== Flagellar basal body rod protein FlgB (flgB), Escherichia coli [P0ABW9] ==

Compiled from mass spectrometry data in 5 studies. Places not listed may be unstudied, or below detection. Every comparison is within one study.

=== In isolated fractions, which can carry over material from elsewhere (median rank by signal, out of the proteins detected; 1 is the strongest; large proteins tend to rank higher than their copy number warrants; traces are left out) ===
cultured cells, extracellular vesicles  no. 120 of 750 (1 study)

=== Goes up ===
hfq deletion vs wild type — Escherichia coli K-12 MG1655 cells grown in Gutnick minimal medium and nitrogen-starved for 24 h — 4.7x (n=3)
nitroxoline-resistant mutant M7 vs wild type — Escherichia coli ATCC 25922 grown to early stationary phase in Mueller-Hinton broth — 2.1x (n=4)

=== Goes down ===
nitroxoline-resistant mutant M1 vs wild type — Escherichia coli ATCC 25922 grown to early stationary phase in Mueller-Hinton broth — quantified only in wild type (n=4)
tolC ybjP double deletion vs wild type, exponential phase — Escherichia coli BW25113 cells grown in Mueller Hinton broth, exponential phase — 54x (n=3)
tolC ybjP double deletion vs wild type, stationary phase — Escherichia coli BW25113 cells grown in Mueller Hinton broth, stationary phase — quantified only in WT stationary (n=3)
tsp deletion vs wild type — Escherichia coli K-12 MG1655 cells in late stationary phase LB culture — 1.7x (n=3)

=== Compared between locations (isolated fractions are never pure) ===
outer membrane vesicles vs parent whole bacteria — Escherichia coli cultured cells — quantified only in OMVs (n=3)